== GRIK3 – Glutamate receptor ionotropic, kainate 3, Homo sapiens ==

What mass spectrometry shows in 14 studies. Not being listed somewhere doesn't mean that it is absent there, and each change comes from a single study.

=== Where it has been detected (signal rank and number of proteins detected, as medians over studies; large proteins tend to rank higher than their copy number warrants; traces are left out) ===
- cortical plate	no. 1100 of 2600 (1 study)
- cortical organoids	no. 2500 of 6100 (1 study)
- NCI-H660 cells	no. 3800 of 9500 (1 study)
- iPSC-derived dopaminergic neurons	no. 3800 of 8800 (1 study)
- prefrontal cortex	no. 4000 of 8500 (1 study)
- white matter	no. 4000 of 6900 (1 study)
- NB1 cells	no. 4000 of 6700 (1 study)
- iPSC-derived neural cells	no. 4700 of 8300 (1 study)
- D283 Med cells	no. 6700 of 9600 (1 study)

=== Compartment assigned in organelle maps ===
- plasma membrane	iNeurons

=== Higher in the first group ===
- 10-week cortical organoids differentiated from human induced pluripotent stem cells vs human induced pluripotent stem cells (UCLiOO017-A-1 line); cortical organoids (IDMA medium) vs undifferentiated iPSCs: quantified only in IDMA organoid (n=3)
- 10-week cortical organoids differentiated from human induced pluripotent stem cells vs human induced pluripotent stem cells (UCLiOO017-A-1 line); cortical organoids (BrainPhys medium) vs undifferentiated iPSCs: quantified only in BrainPhys organoid (n=3)
- human hiPSC-derived Ngn2-induced neurons vs human hiPSCs; Ngn2-induced neurons (18 days) vs hiPSCs: 3.9-fold (n=2)
- human iPSC-derived cells carrying doxycycline-inducible NGN2, cultured feeder-free; day 7 of neuronal induction vs undifferentiated iPSCs: quantified only in Day 7 neurons (n=3)
- human NB1 neuroblastoma cells; ALKAL2 with lorlatinib vs ALKAL2 alone, 24 h: 1.4-fold (n=2)
- human ReNcell neural stem cells differentiated into neurons; day 3 vs day 0 of neuronal induction, 2D culture: 1.7-fold (n=2)
- intact dorsal forebrain-enriched telencephalic organoids grown from human H9 embryonic stem cells; day 60 vs day 40: 1.7-fold (n=3)
- intact dorsal forebrain-enriched telencephalic organoids grown from human H9 embryonic stem cells; day 90 vs day 60: 1.4-fold (n=3)

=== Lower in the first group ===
- human NB1 neuroblastoma cells; ALKAL2 (24 h) vs untreated: 1.4-fold (n=2)

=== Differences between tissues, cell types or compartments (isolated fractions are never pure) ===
- microdissected layers of human developing neocortex; cortical plate vs ventricular zone: 17-fold higher (n=4, technical repeats)